# Proteins of rice (Oryza sativa) leaves prepared by SP3 and measured by 4D-DIA (1 to 261 of 7844)

Leaves of rice plants were homogenized in an SDS-containing buffer. Proteins were captured, washed and digested with trypsin on paramagnetic beads (single-pot solid-phase-enhanced sample preparation, SP3). The peptides were measured by label-free four-dimensional data-independent acquisition, which adds ion mobility separation on a timsTOF instrument. The study was designed to compare preparation and acquisition methods for plant tissues rather than to test any biological treatment.

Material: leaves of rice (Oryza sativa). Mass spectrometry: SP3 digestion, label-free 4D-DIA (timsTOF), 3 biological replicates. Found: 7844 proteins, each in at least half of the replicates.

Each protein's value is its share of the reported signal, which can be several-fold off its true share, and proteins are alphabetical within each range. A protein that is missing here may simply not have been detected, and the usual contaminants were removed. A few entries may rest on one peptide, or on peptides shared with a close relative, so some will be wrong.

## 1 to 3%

| Gene | Accession | Description |
| --- | --- | --- |
| REFA1 | O64937 | Elongation factor 1-alpha |

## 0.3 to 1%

| Gene | Protein id | Protein name |
| --- | --- | --- |
| ALDP | Q40677 | Fructose-bisphosphate aldolase, chloroplastic |
| ATPA | P0C522 | ATP synthase subunit alpha, mitochondrial |
| ATPB | Q01859 | ATP synthase subunit beta, mitochondrial |
| BAS1 | Q6ER94 | 2-Cys peroxiredoxin BAS1, chloroplastic |
| CAB1R | P12330 | Chlorophyll a-b binding protein 1, chloroplastic |
| FBA3 | Q5N725 | Fructose-bisphosphate aldolase 3, cytoplasmic |
| FRK2 | Q0J8G4 | Fructokinase-2 |
| GAPC2 | Q7FAH2 | Glyceraldehyde-3-phosphate dehydrogenase 2, cytosolic |
| GAPC3 | Q6K5G8 | Glyceraldehyde-3-phosphate dehydrogenase 3, cytosolic |
| GLYI-11 | Q948T6 | Lactoylglutathione lyase |
| HSP81-3 | Q07078 | Heat shock protein 81-3 |
| Os02g0146600 | Q6Z2Z4 | Eukaryotic initiation factor 4A-3 |
| Os02g0169300 | B9EZR6 | Phosphoglycerate kinase |
| Os04g0118400 | Q0JFB6 | OSJNBa0020P07.3 protein |
| Os05g0106600 | A0A0P0WH16 | Actin |
| Os06g0133800 | Q84ZY2 | transketolase |
| Os09g0553200 | A0A8J8Y9S8 | UTP--glucose-1-phosphate uridylyltransferase |
| Os11g0703900 | Q0IQW2 | DnaK-type molecular chaperone hsp70-rice |
| Os12g0623900 | Q2QLY5 | 5-methyltetrahydropteroyltriglutamate--homocysteine methyltransferase 1 |
| OsJ_33804 | A0A8J8XAV0 | Adenosylhomocysteinase |
| rbcL | P0C512 | Ribulose bisphosphate carboxylase large chain |
| RBCS | Q2QTK0 | Ribulose bisphosphate carboxylase small subunit, chloroplastic |
| RPS27AB | P51431 | Ubiquitin-ribosomal protein eS31y fusion protein |
| SAM2 | P93438 | S-adenosylmethionine synthase 2 |
| SUS1 | P31924 | Sucrose synthase 1 |
| SUS2 | P30298 | Sucrose synthase 2 |
| TUBB4 | P45960 | Tubulin beta-4 chain |

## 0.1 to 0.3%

| Gene | Accession | Name |
| --- | --- | --- |
| ACLB-1 | Q93VT8 | ATP-citrate synthase beta chain protein 1 |
| APX1 | Q10N21 | L-ascorbate peroxidase 1, cytosolic |
| APX2 | Q9FE01 | L-ascorbate peroxidase 2, cytosolic |
| ARF/Os01g0813400 | P51823 | ADP-ribosylation factor 2 |
| B1215B07.34 | A0A8J8XRV2 | Adenosine kinase |
| BIP1 | Q6Z7B0 | Heat shock 70 kDa protein BIP1 |
| CATA | Q0E4K1 | Catalase isozyme A |
| COMT | Q6ZD89 | Flavone 3'-O-methyltransferase 1 |
| ENO1 | Q42971 | Enolase |
| FBA1 | P17784 | Fructose-bisphosphate aldolase 1, cytoplasmic |
| G6PGH1 | Q9LI00 | 6-phosphogluconate dehydrogenase, decarboxylating 1 |
| G6PGH2 | Q2R480 | 6-phosphogluconate dehydrogenase, decarboxylating 2, chloroplastic |
| GAPC1 | Q0J8A4 | Glyceraldehyde-3-phosphate dehydrogenase 1, cytosolic |
| GER4 | Q7F731 | Germin-like protein 1-1 |
| GLN1-1 | P14656 | Glutamine synthetase cytosolic isozyme 1-1 |
| GLN1-2 | P14654 | Glutamine synthetase cytosolic isozyme 1-2 |
| GSTF2 | O82451 | Probable glutathione S-transferase GSTF2 |
| H2B.9 | Q6F362 | Histone H2B.9 |
| LOC_Os11g13890 | A3CA44 | Chlorophyll a-b binding protein, chloroplastic |
| MDAR4 | Q6ZJ08 | Monodehydroascorbate reductase 4, cytosolic |
| NDKR | Q07661 | Nucleoside diphosphate kinase 1 |
| OJ1014_E09.28 | A0A8J8XHR7 | 60S ribosomal protein L4/L1 |
| OJ1119_B04.29 | Q6ZIW7 | 40S ribosomal protein S2 |
| OJ1126_D09.31-1 | A0A0P0VL59 | Elongation factor Tu |
| OJ1351_C05.112 | A3BGG7 | 23 kDa subunit of oxygen evolving system of photosystem II |
| orf25 | Q8HCR5 | ATP synthase protein MI25 |
| Os01g0191500 | A0A8J8Y727 | Mitochondrial processing peptidase |
| Os01g0327400 | A0A0P0V240 | Peroxidase |
| Os01g0501800 | A0A0N7KD11 | 33kDa oxygen evolving protein of photosystem II |
| Os01g0649100 | A2ZW04 | Malate dehydrogenase |
| Os01g0654500 | A0A8J8XY43 | Isocitrate dehydrogenase |
| Os01g0926300 | A0A8J8XQP5 | Os01g0926300 protein |
| Os01g0946700 | A0A0P0VCW5 | Endo-1,3-beta-glucanase |
| Os01g0978100 | B9EX17 | Cysteine synthase |
| Os02g0103700 | A0A0P0VDL3 | Os02g0103700 protein |
| Os02g0121300 | A0A0P0VE12 | Peptidyl-prolyl cis-trans isomerase |
| Os02g0478600 | A0A0P0VJ25 | Small ribosomal subunit protein uS8c |
| Os02g0523500 | Q6H547 | Ribonuclease |
| Os02g0534800 | A0A0N7KJ13 | 30S ribosomal protein S11, chloroplastic |
| Os02g0718900 | P31691 | ADP,ATP carrier protein, mitochondrial |
| Os02g0767500 | O80414 | Mitochondrial phosphate transporter |
| Os03g0113700 | A0A8J8Y932 | Os03g0113700 protein |
| Os03g0129300 | Q0DVH7 | Glyceraldehyde-3-phosphate dehydrogenase |
| Os03g0154700 | Q0IRR9 | 30S ribosomal protein S4, chloroplastic |
| Os03g0276500 | A3AGK4 | Os03g0276500 protein |
| Os03g0297100 | A3AH06 | 40S ribosomal protein S7 |
| Os03g0300400 | Q0DSL7 | Os03g0300400 protein |
| Os03g0405500 | Q7Y0E8 | Probable nucleoredoxin 1-1 |
| Os03g0738400 | Q0DNR3 | Serine hydroxymethyltransferase |
| Os03g0776000 | P42862 | Glucose-6-phosphate isomerase, cytosolic A |
| Os03g0784700 | P41345 | Ferredoxin--NADP reductase, root isozyme, chloroplastic |
| Os04g0386600 | A3AT72 | OSJNBa0044M19.9 protein |
| Os04g0459500 | A3AUH9 | Glyceraldehyde-3-phosphate dehydrogenase |
| Os04g0515300 | A0A0P0WCT0 | OSJNBb0070J16.13 protein |
| Os04g0650000 | P25776 | Oryzain alpha chain |
| Os04g0656100 | Q7XPY2 | Plasma membrane ATPase |
| Os04g0677500 | Q0J908 | Pyruvate kinase |
| Os04g0683700 | A0A0P0WGG6 | 4-coumarate--CoA ligase |
| Os04g0688100 | B9FDQ3 | Peroxidase |
| Os05g0162000 | A0A0P0WIA2 | Peroxidase |
| Os05g0247100 | Q5W6Z6 | Chitinase |
| Os05g0429400 | Q0DHZ2 | Cellular retinaldehyde-binding/triple function |
| Os05g0482700 | B9FKT5 | phosphoglycerate mutase (2,3-diphosphoglycerate-independent) |
| Os05g0496200 | A0A0P0WP33 | Phosphoglycerate kinase |
| Os05g0564400 | Q0DFX6 | GTP-binding protein |
| Os05g0595400 | A0A0P0WR33 | Nucleoside diphosphate kinase |
| Os06g0114000 | Q0DF58 | Chaperonin 60 beta |
| Os06g0152100 | Q5VMJ3 | Profilin LP04 |
| Os06g0173100 | A0A0P0WTN1 | 26S proteasome regulatory particle triple-A ATPase subunit5a |
| Os06g0270900 | A3BAJ7 | Aldehyde dehydrogenase ALDH2b |
| Os06g0608700 | A0A0P0WYX8 | Fructose-bisphosphate aldolase |
| Os06g0662000 | B9FQC6 | V-type proton ATPase catalytic subunit A |
| Os06g0701100 | P35683 | Eukaryotic initiation factor 4A-1 |
| Os07g0188800 | A0A0P0X3K0 | methylmalonate-semialdehyde dehydrogenase (CoA acylating) |
| Os07g0558400 | Q0D5I4 | Chlorophyll a-b binding protein, chloroplastic |
| Os07g0614500 | Q40680 | Elongation factor 1-delta 1 |
| Os08g0191100 | Q6YZX6 | Putative aconitate hydratase, cytoplasmic |
| Os08g0434300 | Q6ZA87 | Malate dehydrogenase |
| Os09g0509200 | Q0J0H4 | Pyruvate dehydrogenase E1 component subunit beta-2, mitochondrial |
| Os10g0191300 | Q0IYM3 | Os10g0191300 protein |
| Os10g0390500 | A0A8J8XLP0 | alanine transaminase |
| Os10g0411700 | A0A8I3B1R5 | Os10g0411700 protein |
| Os10g0416800 | A0A8J8XLQ8 | Os10g0416800 protein |
| Os10g0462900 | B9G648 | Mitochondrial chaperonin-60 |
| Os10g0478200 | Q7XDC8 | Malate dehydrogenase, cytoplasmic |
| Os10g0563700 | A3C7D3 | Nucleoside diphosphate kinase |
| Os11g0148500 | Q2RAK2 | Pyruvate kinase 1, cytosolic |
| Os11g0455800 | A0A0P0Y248 | Serine hydroxymethyltransferase |
| Os11g0482000 | A3CBA0 | Small ribosomal subunit protein uS7c |
| Os11g0507200 | Q0ISK0 | Os11g0507200 protein |
| Os12g0555000 | A3CIB9 | Os12g0555000 protein |
| Os12g0567700 | A3CIJ6 | Os12g0567700 protein |
| Os12g0638700 | Q0ILL4 | Plasma membrane ATPase |
| OSJNBa0071I20.6 | A3C2X0 | Os10g0170200 protein |
| OSJNBb0033N16.5 | A0A0P0W2Q2 | phosphoglucomutase (alpha-D-glucose-1,6-bisphosphate-dependent) |
| OsJ_03874 | A2ZZ01 | phosphoglycerate mutase (2,3-diphosphoglycerate-independent) |
| OsJ_03983 | A2ZZB2 | 40S ribosomal protein S23 |
| OsJ_09326 | B9FAY8 | Aconitate hydratase |
| OsJ_09668 | A0A8J8XJZ0 | Small ribosomal subunit protein uS2 |
| OsJ_09894 | B9F658 | mitochondrial processing peptidase |
| OsJ_12564 | B9FBT5 | Cysteine synthase |
| OsJ_17207 | B9FML1 | Dihydrolipoyl dehydrogenase |
| OsJ_21740 | A3BCW4 | Vacuolar proton pump subunit B |
| OsJ_31677 | A0A8J8YN06 | Cell division cycle protein 48 homolog |
| OsJ_35136 | A0A8J8XJN7 | 60S acidic ribosomal protein P0 |
| OsJ_35326 | A3CF85 | Uncharacterized protein |
| P0017B12.8-1 | Q0DAM5 | H(+)-exporting diphosphatase |
| P0446F04.129 | Q69RI3 | Peroxidase |
| P0453E05.118 | A0A0P0X8L6 | Eukaryotic translation initiation factor 5A |
| P0481E08.35 | A0A0P0X0Y5 | Heat shock protein 90 |
| PAL | P14717 | Phenylalanine ammonia-lyase |
| PBF1 | O64464 | Proteasome subunit beta type-1 |
| PDC2 | Q10MW3 | Pyruvate decarboxylase 2 |
| PDIL1-1 | Q53LQ0 | Protein disulfide isomerase-like 1-1 |
| PFP-BETA | A3BA88 | Pyrophosphate--fructose 6-phosphate 1-phosphotransferase subunit beta |
| PIP1-2 | Q7XSQ9 | Probable aquaporin PIP1-2 |
| PIP2-1 | Q8H5N9 | Probable aquaporin PIP2-1 |
| PRX112 | Q0D3N0 | Peroxidase 2 |
| PRXIIC | Q9FR35 | Peroxiredoxin-2C |
| psaA | P0C355 | Photosystem I P700 chlorophyll a apoprotein A1 |
| psaB | P0C358 | Photosystem I P700 chlorophyll a apoprotein A2 |
| psbA | P0C434 | Photosystem II protein D1 |
| psbB | P0C364 | Photosystem II CP47 reaction center protein |
| psbC | P0C367 | Photosystem II CP43 reaction center protein |
| psbD | P0C437 | Photosystem II D2 protein |
| R40C1 | Q10M12 | Ricin B-like lectin R40C1 |
| RACK1A | P49027 | Small ribosomal subunit protein RACK1z |
| RAN2 | Q7GD79 | GTP-binding nuclear protein Ran-2 |
| RCA | P93431 | Ribulose bisphosphate carboxylase/oxygenase activase, chloroplastic |
| RPL11 | Q0DK10 | Large ribosomal subunit protein uL5 |
| RPS4 | P49398 | Small ribosomal subunit protein eS4 |
| SALT | Q0JMY8 | Salt stress-induced protein |
| SODCC1 | Q0DRV6 | Superoxide dismutase [Cu-Zn] 1 |
| TCTP | P35681 | Translationally-controlled tumor protein homolog |
| TIP1-1 | P50156 | Probable aquaporin TIP1-1 |
| TIP2-2 | Q5Z6F0 | Probable aquaporin TIP2-2 |
| TPI1.1 | E0X6V4 | Triosephosphate isomerase, cytosolic |
| TRXH | Q0D840 | Thioredoxin H1 |
| TUBA | Q53M52 | Tubulin alpha-2 chain |
| TUBB3 | Q40665 | Tubulin beta-3 chain |
| UAM1 | Q8H8T0 | UDP-arabinopyranose mutase 1 |
| UGD3 | Q9AUV6 | UDP-glucose 6-dehydrogenase 3 |
| VDAC1 | Q6K548 | Mitochondrial outer membrane protein porin 1 |
| VDAC2 | Q6L5I5 | Mitochondrial outer membrane protein porin 2 |
| VDAC5 | Q84P97 | Mitochondrial outer membrane protein porin 5 |

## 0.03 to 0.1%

| Symbol | Accession | Protein name |
| --- | --- | --- |
| AT9 | Q9LGQ6 | Acyl transferase 9 |
| B1135C02.24-1 | A0A0N7KCV5 | Peroxidase |
| B7SDF0 | B7SDF0 | Glycin-rich RNA binding protein |
| BADH2 | Q84LK3 | Betaine aldehyde dehydrogenase 2 |
| CATB | Q0D9C4 | Catalase isozyme B |
| CATC | Q10S82 | Catalase isozyme C |
| CLPC2 | Q2QVG9 | Chaperone protein ClpC2, chloroplastic |
| COX2 | P04373 | Cytochrome c oxidase subunit 2 |
| CRO1 | Q9SLY8 | Calreticulin |
| GDH1 | Q852M0 | Glutamate dehydrogenase 1, mitochondrial |
| GLO1 | Q10CE4 | Glycolate oxidase 1 |
| GLO5 | Q6YT73 | Glycolate oxidase 5 |
| GRC2 | P48642 | Glutathione reductase, cytosolic |
| LOC_Os12g22030 | Q2QT32 | Serine hydroxymethyltransferase |
| ME6 | P43279 | NADP-dependent malic enzyme, chloroplastic |
| MFP | Q8W1L6 | Peroxisomal fatty acid beta-oxidation multifunctional protein |
| OJ1134F05.4 | A3AEA3 | Phosphoserine aminotransferase |
| OJ1679_B08.8-1 | Q6Z2Y0 | aspartate--tRNA ligase |
| OJ1773_H01.104 | A0A8I3B3E5 | 40S ribosomal protein S11 |
| Os01g0328700 | A0A0P0V236 | Dihydrolipoyl dehydrogenase |
| Os01g0505400 | Q0JMH0 | 2-hydroxyacyl-CoA lyase |
| Os01g0615300 | A0A0P0V594 | Os01g0615300 protein |
| Os01g0760600 | P37833 | Aspartate aminotransferase, cytoplasmic |
| Os01g0944700 | A0A9K3Y856 | Endo-1,3-beta-glucanase |
| Os02g0175600 | A0A0P0VFI3 | 60S ribosomal protein L27a |
| Os02g0220500 | Q6YW46 | Elongation factor 1-gamma 2 |
| Os02g0220600 | Q9ZRI7 | Elongation factor 1-gamma 1 |
| Os02g0519900 | A3A7F2 | Elongation factor 2 |
| Os02g0621700 | Q6K9N6 | Succinate--CoA ligase [ADP-forming] subunit beta, mitochondrial |
| Os02g0626400 | A3A985 | Phenylalanine ammonia-lyase |
| Os02g0739600 | Q6Z5N4 | Pyruvate dehydrogenase E1 component subunit alpha-1, mitochondrial |
| Os02g0761900 | A0A0P0VPV1 | 4-hydroxy-4-methyl-2-oxoglutarate aldolase |
| Os02g0794700 | Q6K669 | Leucine aminopeptidase 2, chloroplastic |
| Os02g0797500 | B9F416 | Aspartate aminotransferase |
| Os02g0817700 | Q6K9V2 | acetyl-CoA C-acyltransferase |
| Os03g0278000 | A3AGL5 | UDP-glucuronate decarboxylase |
| Os03g0343500 | Q0DRZ6 | Large ribosomal subunit protein eL22 |
| Os03g0713400 | A3AM18 | Os03g0713400 protein |
| Os03g0737000 | A0A0P0W2N6 | Os03g0737000 protein |
| Os03g0815200 | Q75HE6 | Probable methylenetetrahydrofolate reductase (NADH) |
| Os04g0485300 | A0A0P0WC48 | Glucose-6-phosphate 1-dehydrogenase |
| Os04g0518100 | A0A5S6RD74 | Phenylalanine ammonia-lyase |
| Os04g0650800 | A0A0P0WFN9 | D-3-phosphoglycerate dehydrogenase |
| Os05g0187000 | Q0DK75 | Proteasome subunit beta |
| Os05g0350500 | Q0DIY5 | DNA-binding protein GBP16 |
| Os05g0418000 | A0A0P0WMC0 | Guanosine nucleotide diphosphate dissociation inhibitor |
| Os05g0501300 | Q0DGZ0 | NAD(P)H dehydrogenase (quinone) |
| Os05g0565000 | B9FI54 | 60S ribosomal protein L18a |
| Os06g0668200 | A3BEG0 | Phosphoglycerate kinase |
| Os07g0662500 | P29545 | Elongation factor 1-beta |
| Os07g0674200 | A3BNC4 | 60S ribosomal protein L22 |
| Os07g0676900 | A0A0P0XA49 | Peroxidase |
| Os08g0447000 | Q6ZAA5 | D-3-phosphoglycerate dehydrogenase |
| Os09g0249000 | Q0J381 | Os09g0249000 protein |
| Os09g0277800 | Q6H5J0 | Enoyl-[acyl-carrier-protein] reductase [NADH] 2, chloroplastic |
| Os09g0446800 | A0A0P0XMH8 | formate--tetrahydrofolate ligase |
| Os11g0525600 | B9GAZ2 | Alpha-mannosidase |
| Os12g0406200 | A0A0P0Y9X4 | Small ribosomal subunit protein eS1 |
| Os12g0560300 | Q0IMN0 | Os12g0560300 protein |
| Os12g0624000 | Q2QLY4 | 5-methyltetrahydropteroyltriglutamate--homocysteine methyltransferase 2 |
| OSJNBa0006L06.3 | A0A5S6R876 | 60S ribosomal protein L21 |
| OSJNBa0040D23.12 | Q0IW25 | Nucleoid DNA binding protein |
| OsJ_03305 | B9EZH0 | Malic enzyme |
| OsJ_04857 | A0A8J8YGM8 | Peroxidase |
| OsJ_13970 | A3ARH8 | DUF8003 domain-containing protein |
| OsJ_19628 | B9FLQ7 | Acetohydroxy-acid reductoisomerase |
| OsJ_25485 | B9FUR1 | Superoxide dismutase |
| P0410E11.122 | B9G0G9 | Pyrophosphate--fructose 6-phosphate 1-phosphotransferase subunit alpha |
| P0437H03.132 | A0A0P0VFT1 | Citrate synthase |
| P0569E11.2-1 | A0A0N7KR63 | Os09g0535000 protein |
| P0710F09.103 | Q69QT0 | Acetyltransferase component of pyruvate dehydrogenase complex |
| PAA1 | Q9LSU3 | Proteasome subunit alpha type-6 |
| PAE1 | Q9LSU1 | Proteasome subunit alpha type-5 |
| petA | P0C389 | Cytochrome f |
| PIP2-2 | Q6K215 | Probable aquaporin PIP2-2 |
| POX22.3 | Q7F1U0 | Peroxidase 22.3 |
| RAP | P42211 | Aspartic proteinase |
| RCABP89 | Q10HD0 | Chlorophyll a-b binding protein, chloroplastic |
| RCS1 | Q9XEA6 | Cysteine synthase |
| ROMT-15 | Q9XGP7 | Tricin synthase 1 |
| RPL3 | P35684 | Large ribosomal subunit protein uL3 |
| RPL5A | Q0JGY1 | Large ribosomal subunit protein uL18z |
| RPS16A | Q0IQF7 | Small ribosomal subunit protein uS9 |
| RPS8 | P49199 | Small ribosomal subunit protein eS8 |
| SAM1 | Q0DKY4 | S-adenosylmethionine synthase 1 |
| SDH1 | Q6ZDY8 | Succinate dehydrogenase [ubiquinone] flavoprotein subunit, mitochondrial |
| TUBA1 | P28752 | Tubulin alpha-1 chain |
| TUBB1 | Q43594 | Tubulin beta-1 chain |

The most abundant rows are a mix of chloroplast photosynthesis proteins and housekeeping enzymes. The chloroplast proteins include both Rubisco subunits, a chlorophyll a-b binding protein, the photosystem II D2 and CP43 proteins and chloroplastic aldolase. The housekeeping side includes cytosolic glycolytic enzymes, sucrose synthases, methionine synthase and mitochondrial ATP synthase subunits. Whole leaves include vascular and epidermal tissue as well as mesophyll, so non-photosynthetic cell types contribute to the list.